# APY5, Probable apyrase 5 in Arabidopsis thaliana

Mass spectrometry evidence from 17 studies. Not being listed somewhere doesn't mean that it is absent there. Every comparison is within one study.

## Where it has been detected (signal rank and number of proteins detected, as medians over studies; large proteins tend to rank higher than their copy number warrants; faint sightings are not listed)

- rosette  #1200 of 4600 (2 studies, 660 to 1700)
- leaf epidermis  #1300 of 3700 (1 study)
- whole plant  #2100 of 7300 (2 studies, 1300 to 2800)
- leaf epidermis (Arabidopsis thaliana with Fusarium graminearum)  #1500 of 3600 (1 study)
- leaf  #1900 of 3100 (3 studies, 500 to 2400)
- shoot  #3000 of 6100 (2 studies, 2600 to 3300)
- seedling  #3300 of 5800 (3 studies, 3000 to 3900)

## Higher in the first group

- snap33-1 mutant vs wild type — 12-day-old Arabidopsis thaliana seedlings — 13x (n=3)

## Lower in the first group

- ciaf1-1 mutant vs wild type Col-0 — leaves of mature rosette of Arabidopsis thaliana — 1.3x (n=2)
- pNHP2 line vs wild type — leaves of 28-day-old Arabidopsis thaliana plants — 2.6x (n=3)
- rve4/6/8 mutant vs wild type, both at ZT0 — rosettes of Arabidopsis thaliana plants — 3.6x (n=3)
- lhy cca1 mutant vs wild type, both at 15 min twilight — rosettes of Arabidopsis thaliana Col-0 plants grown in 12 h light/12 h dark — 8.6x (n=4)
- lhy cca1 mutant vs wild type, both at 60 min twilight — rosettes of Arabidopsis thaliana Col-0 plants grown in 12 h light/12 h dark — 8x (n=4)
- lhy cca1 mutant vs wild type, both at 90 min twilight — rosettes of Arabidopsis thaliana Col-0 plants grown in 12 h light/12 h dark — 13x (n=4)
- 90 min twilight vs 0 min twilight in wild type — rosettes of Arabidopsis thaliana Col-0 plants grown in 12 h light/12 h dark — 1.6x (n=4)
- ctu2 mutant vs wild type — shoots of 15-day-old Arabidopsis thaliana seedlings — 1.6x (n=6)